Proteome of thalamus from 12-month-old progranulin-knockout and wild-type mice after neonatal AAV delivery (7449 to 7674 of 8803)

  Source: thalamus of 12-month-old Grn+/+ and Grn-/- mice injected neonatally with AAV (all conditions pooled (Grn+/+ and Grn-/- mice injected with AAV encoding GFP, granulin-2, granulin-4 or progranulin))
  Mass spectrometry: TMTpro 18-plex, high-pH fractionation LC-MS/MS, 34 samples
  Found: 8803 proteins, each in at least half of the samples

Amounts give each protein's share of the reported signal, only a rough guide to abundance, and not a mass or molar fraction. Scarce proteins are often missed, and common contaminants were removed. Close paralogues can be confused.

gene	protein	abundance (ppm)	found in
Ddx41	Uncharacterized protein	4.4	34/34
Psmb9	Proteasome subunit beta type-9	4.4	34/34
Btbd9	BTB/POZ domain-containing protein 9	4.4	34/34
Dynlt1a	Dynein light chain Tctex-type 1A	4.4	34/34
Nat9	Alpha/beta-tubulin-N-acetyltransferase 9	4.4	34/34
B3galt5	Beta-1,3-galactosyltransferase 5	4.4	34/34
Plpp7	Inactive phospholipid phosphatase 7	4.4	34/34
Crtc3	CREB-regulated transcription coactivator 3	4.4	34/34
Pcdha9	Protocadherin alpha-9	4.4	34/34
Gemin8	Gem-associated protein 8	4.3	34/34
Vash1	Tubulinyl-Tyr carboxypeptidase 1	4.3	34/34
Kbtbd4	Kelch repeat and BTB domain-containing protein 4	4.3	34/34
Ifi35	Interferon-induced 35 kDa protein homolog	4.3	17/34
Zbtb21	Zinc finger and BTB domain-containing protein 21	4.3	34/34
Stard13	StAR-related lipid transfer protein 13	4.3	34/34
Hs6st1	Heparan-sulfate 6-O-sulfotransferase 1	4.3	34/34
Cpn2	Carboxypeptidase N subunit 2	4.3	34/34
Abcd1	ATP-binding cassette sub-family D member 1	4.3	34/34
Tac3	Tachykinin-3	4.3	34/34
Polrmt	DNA-directed RNA polymerase	4.3	34/34
Sulf2	MKIAA1247 protein	4.3	34/34
Ag2	Uncharacterized protein C11orf96 homolog	4.3	34/34
Bysl	Bystin	4.3	34/34
Pcdhb12	Protocadherin beta 12	4.3	34/34
Manbal	Protein MANBAL	4.3	34/34
Srxn1	Sulfiredoxin-1	4.3	34/34
Uqcc4	Ubiquinol-cytochrome c reductase complex assembly factor 4	4.3	34/34
Agrp	Agouti-related protein	4.3	34/34
Idnk	Probable gluconokinase	4.3	34/34
Gm43302	Predicted gene 43302	4.3	34/34
Def8	Differentially expressed in FDCP 8	4.3	34/34
Mical2	[F-actin]-monooxygenase MICAL2	4.3	34/34
Slp	Sex-limited protein	4.3	34/34
Ydjc	Carbohydrate deacetylase	4.3	34/34
Kcnb2	Potassium voltage-gated channel subfamily B member 2	4.3	34/34
Ints5	Integrator complex subunit 5	4.3	34/34
Nmd3	60S ribosomal export protein NMD3	4.3	34/34
Rab32	Uncharacterized protein	4.3	34/34
Zfp384	Zfp384 protein	4.3	34/34
hGRN2	Custom hGRN4	4.2	34/34
Jmjd6	Phosphatidylserine receptor transcript variant 2	4.2	34/34
Atm	Serine-protein kinase ATM	4.2	34/34
Trim37	E3 ubiquitin-protein ligase TRIM37	4.2	34/34
Pdzd2	PDZ domain-containing 2	4.2	34/34
Ecd	Protein ecdysoneless homolog	4.2	34/34
Polr3e	Uncharacterized protein	4.2	34/34
Slc6a13	Sodium- and chloride-dependent GABA transporter 2	4.2	34/34
Clip4	CAP-Gly domain-containing linker protein 4	4.2	34/34
Orm1	Alpha-1-acid glycoprotein	4.2	34/34
Haus5	HAUS augmin-like complex subunit 5	4.2	34/34
Ifit1bl1	Interferon-induced protein with tetratricpeptide repeats 1B-like 1	4.2	34/34
Cnot6l	CCR4-NOT transcription complex subunit 6-like	4.2	34/34
Sema4c	MKIAA1739 protein	4.2	34/34
Ube2g2	Ubc7p homolog	4.2	34/34
Isy1	Pre-mRNA-splicing factor ISY1 homolog	4.2	34/34
Pcdha4	Protocadherin alpha-4	4.2	34/34
Dync2i1	Cytoplasmic dynein 2 intermediate chain 1	4.2	34/34
Pno1	RNA-binding protein PNO1	4.2	34/34
Klhl36	Kelch-like protein 36	4.2	34/34
Gnl3	Guanine nucleotide-binding protein-like 3	4.2	34/34
Rpp14	Ribonuclease P protein subunit p14	4.2	34/34
Kctd13	BTB/POZ domain-containing adapter for CUL3-mediated RhoA degradation protein 1	4.2	17/34
A830018L16Rik	A830018L16Rik protein	4.2	34/34
Clmp	CXADR-like membrane protein	4.2	34/34
Ttc17	Tetratricopeptide repeat protein 17	4.2	34/34
Sap30bp	SAP30-binding protein	4.2	34/34
Inhca	Inhibitor of carbonic anhydrase	4.1	34/34
Lrrc3b	Leucine-rich repeat-containing protein 3B	4.1	17/34
Col4a5	Col4a5 protein	4.1	34/34
Camta1	Calmodulin-binding transcription activator 1	4.1	34/34
Hps3	Hermansky-Pudlak syndrome 3 protein homolog	4.1	34/34
Nwd1	NACHT domain- and WD repeat-containing protein 1	4.1	34/34
Rnf157	E3 ubiquitin ligase Rnf157	4.1	34/34
Galnt9	Polypeptide N-acetylgalactosaminyltransferase	4.1	34/34
Zfyve28	Lateral signaling target protein 2 homolog	4.1	34/34
Itpr3	Inositol 1,4,5-trisphosphate-gated calcium channel ITPR3	4.1	17/34
Kat8	Histone acetyltransferase KAT8	4.1	34/34
Bbln	Bublin coiled-coil protein	4.1	34/34
Snx21	Sorting nexin-21	4.1	34/34
Cib1	Calcium and integrin-binding protein 1	4.1	34/34
Yif1a	Protein YIF1A	4.1	34/34
Myo9b	Unconventional myosin-IXb	4.1	34/34
Ifih1	Melanoma differentiation-associated protein 5	4.1	34/34
Rhbdf1	Inactive rhomboid protein 1	4.1	34/34
Smc1b	Structural maintenance of chromosomes protein 1B	4.1	34/34
Impa2	Inositol-1-monophosphatase	4.1	34/34
Slu7	Pre-mRNA-splicing factor SLU7	4.1	34/34
Plscr4	Phospholipid scramblase	4.1	34/34
Kdm5a	Lysine-specific demethylase 5A	4.1	34/34
Ppp2r2b	Serine/threonine-protein phosphatase 2A 55 kDa regulatory subunit B beta isoform	4.1	34/34
Cyct	Cytochrome c, testis	4.1	17/34
Eif1b	Eukaryotic translation initiation factor 1b	4.1	34/34
Fitm2	Acyl-coenzyme A diphosphatase FITM2	4	34/34
Ric1	Guanine nucleotide exchange factor subunit RIC1	4	34/34
Oxld1	Oxidoreductase-like domain-containing protein	4	34/34
Ifngr2	Fibronectin type-III domain-containing protein	4	34/34
Bcl2	BH4_2 domain-containing protein	4	34/34
Pon3	Serum paraoxonase/lactonase 3	4	34/34
Q8K039	Uncharacterized protein KIAA1143 homolog	4	34/34
Btbd10	BTB/POZ domain-containing protein 10	4	34/34
Q80VY1	HZGJ-like protein	4	34/34
Slc27a3	Long-chain fatty acid transport protein 3	4	34/34
Dusp26	Dual specificity protein phosphatase 26	4	34/34
Atr	Serine/threonine-protein kinase ATR	4	34/34
St7	Suppressor of tumorigenicity 7 protein	4	34/34
Nipa1	Magnesium transporter NIPA1	4	34/34
Eral1	GTPase Era, mitochondrial	4	34/34
Pex7	Peroxisomal targeting signal 2 receptor	4	34/34
Pipox	Peroxisomal sarcosine oxidase	4	34/34
Vps13b	Intermembrane lipid transfer protein VPS13B	4	34/34
Anapc16	Anaphase-promoting complex subunit 16	4	34/34
Zhx1	Zinc fingers and homeoboxes protein 1	4	34/34
Cul7	Cullin-7	4	34/34
Lrp11	Low-density lipoprotein receptor-related protein 11	4	34/34
Morf4l2	MRG domain-containing protein	4	34/34
Klc3	Kinesin light chain 3	4	34/34
Tax1bp3	Tax1-binding protein 3	4	34/34
Mapk4	Mitogen-activated protein kinase 4	4	17/34
Ift80	Intraflagellar transport protein 80 homolog	4	34/34
Mgat5	Alpha-1,6-mannosylglycoprotein 6-beta-N-acetylglucosaminyltransferase A	4	34/34
Cdk13	Cyclin-dependent kinase 13	4	34/34
Phf10	PHD finger protein 10	4	34/34
Pex3	Uncharacterized protein	4	34/34
Fstl1	Follistatin-related protein 1	3.9	34/34
Pcdhga5	Protocadherin gamma A5	3.9	17/34
Wiz	Protein Wiz	3.9	34/34
Reln	Reelin	3.9	34/34
Mettl17	Methyltransferase-like protein 17, mitochondrial	3.9	34/34
Hspb8	Heat shock protein beta-8	3.9	34/34
Carnmt1	Carnosine N-methyltransferase	3.9	17/34
Gal3st3	Galactose-3-O-sulfotransferase 3	3.9	34/34
Afap1	Actin filament-associated protein 1	3.9	34/34
Xrcc1	Uncharacterized protein	3.9	34/34
Tspan31	Tetraspanin-31	3.9	34/34
Rpia	Ribose-5-phosphate isomerase	3.9	34/34
mKIAA0285	MKIAA0285 protein	3.9	34/34
Ubald1	UBA-like domain-containing protein 1	3.9	34/34
H3-3a	Histone H3.3	3.9	34/34
Stradb	STE20-related kinase adapter protein beta	3.9	34/34
Ckmt2	Creatine kinase S-type, mitochondrial	3.9	17/34
Tmem70	Transmembrane protein 70, mitochondrial	3.9	34/34
Lrp4	Low-density lipoprotein receptor-related protein 4	3.9	34/34
Zmiz1	Zinc finger MIZ domain-containing protein 1	3.9	34/34
Fcgrt	Fcgrt protein	3.9	34/34
Ivns1abp	Influenza virus NS1A-binding protein homolog	3.9	34/34
Tspan33	Tetraspanin-33	3.9	34/34
Hdac8	Histone deacetylase 8	3.9	34/34
Rpusd4	Pseudouridylate synthase RPUSD4, mitochondrial	3.9	34/34
Tmem119	Transmembrane protein 119	3.9	34/34
Ddo	D-aspartate oxidase	3.9	34/34
Churc1	Protein Churchill	3.9	34/34
Fam193a	Protein FAM193A	3.9	34/34
Plpp4	Phospholipid phosphatase 4	3.9	34/34
Noa1	Nitric oxide-associated protein 1	3.9	17/34
Lrrc58	Leucine-rich repeat-containing protein 58	3.8	34/34
Tmem141	Transmembrane protein 141	3.8	17/34
Tmem175	Endosomal/lysosomal proton channel TMEM175	3.8	17/34
Fhl3	Four and a half LIM domains protein 3	3.8	34/34
Pigq	Phosphatidylinositol N-acetylglucosaminyltransferase subunit Q	3.8	34/34
Jtb	Uncharacterized protein	3.8	34/34
Pold3	DNA polymerase delta subunit 3	3.8	34/34
Pyurf	Protein preY, mitochondrial	3.8	34/34
Nalf1	NALCN channel auxiliary factor 1	3.8	34/34
Scel	Sciellin	3.8	17/34
Nob1	RNA-binding protein NOB1	3.8	34/34
Fam126a	Hyccin	3.8	34/34
Btbd2	BTB (POZ) domain-containing 2	3.8	34/34
Brat1	BRCA1-associated ATM activator 1	3.8	34/34
Tm2d2	TM2 domain-containing protein 2	3.8	34/34
Kat7	Histone acetyltransferase	3.8	34/34
Tsen15	tRNA-splicing endonuclease subunit Sen15	3.8	34/34
Caap1	Caspase activity and apoptosis inhibitor 1	3.8	34/34
Abtb2	Ankyrin repeat and BTB/POZ domain-containing protein 2	3.8	34/34
Oma1	Metalloendopeptidase OMA1, mitochondrial	3.8	34/34
Polr3b	DNA-directed RNA polymerase III subunit RPC2	3.8	34/34
Cdk20	Cyclin-dependent kinase 20	3.8	17/34
Polr3c	DNA-directed RNA polymerase III subunit RPC3	3.8	34/34
D2hgdh	D-2-hydroxyglutarate dehydrogenase, mitochondrial	3.8	34/34
Nab2	Uncharacterized protein	3.7	17/34
Chi3l1	Chitinase-3-like protein 1	3.7	34/34
Klhdc10	Kelch domain-containing protein 10	3.7	34/34
Tmem161b	Transmembrane protein 161B	3.7	34/34
Tnfaip6	Tumor necrosis factor-inducible gene 6 protein	3.7	34/34
Slc30a6	Zinc transporter 6	3.7	34/34
Tmem198b	Transmembrane protein 198b	3.7	34/34
Apoc3	Apolipoprotein C-III	3.7	34/34
Vav1	Uncharacterized protein	3.7	34/34
Calcrl	Calcitonin gene-related peptide type 1 receptor	3.7	34/34
Igkv6-23	Immunoglobulin kappa variable 6-23	3.7	17/34
Plekhh3	Pleckstrin homology domain-containing family H member 3	3.7	34/34
Rbm28	RNA-binding protein 28	3.7	34/34
Ube2j2	Ubiquitin-conjugating enzyme E2 J2	3.7	34/34
C1ql3	Complement C1q-like protein 3	3.7	34/34
Gon7	EKC/KEOPS complex subunit GON7	3.7	34/34
Ak6	Adenylate kinase isoenzyme 6	3.7	34/34
Acvr2a	Serine/threonine-protein kinase receptor	3.7	34/34
Aig1	Androgen-induced gene 1 protein	3.6	34/34
Dok7	Protein Dok-7	3.6	34/34
Plcd3	1-phosphatidylinositol 4,5-bisphosphate phosphodiesterase delta-3	3.6	34/34
Pcdhga11	Protocadherin gamma A11	3.6	34/34
Qsox2	Sulfhydryl oxidase 2	3.6	34/34
Map3k3	Mitogen-activated protein kinase kinase kinase 3	3.6	34/34
Mef2a	Myocyte-specific enhancer factor 2A	3.6	34/34
Selenop	Selenoprotein P	3.6	34/34
Ehmt2	Histone-lysine N-methyltransferase EHMT2	3.6	34/34
Col15a1	Collagen alpha-1(XV) chain	3.6	34/34
Lzts1	Leucine zipper, putative tumor suppressor 1	3.6	34/34
Stard4	StAR-related lipid transfer protein 4	3.6	34/34
Zc3h7a	C3H1-type domain-containing protein	3.6	34/34
Med17	Mediator of RNA polymerase II transcription subunit 17	3.6	34/34
Macroh2a3	Core histone macro-H2A	3.6	34/34
Rtn2	Reticulon-2	3.6	34/34
Slc11a2	Natural resistance-associated macrophage protein 2	3.6	34/34
Adprm	Manganese-dependent ADP-ribose/CDP-alcohol diphosphatase	3.6	34/34
Tmprss5	Uncharacterized protein	3.6	34/34
1500009L16Rik	RIKEN cDNA 1500009L16 gene	3.6	34/34
Mmtag2	Multiple myeloma tumor-associated protein 2 homolog	3.6	34/34
Zhx3	Zinc fingers and homeoboxes protein 3	3.6	34/34
Tpk1	Thiamine pyrophosphokinase 1	3.6	34/34
Ssna1	Microtubule nucleation factor SSNA1	3.6	34/34
Sfn	14-3-3 protein sigma	3.6	17/34
Slc7a6os	Probable RNA polymerase II nuclear localization protein SLC7A6OS	3.6	34/34
Apbb3	Amyloid-beta A4 precursor protein-binding family B member 3	3.6	17/34
Zcchc18	Zinc finger CCHC domain-containing protein 18	3.6	34/34
Krr1	KRR1 small subunit processome component homolog	3.5	17/34
Mindy3	Ubiquitin carboxyl-terminal hydrolase MINDY-3	3.5	34/34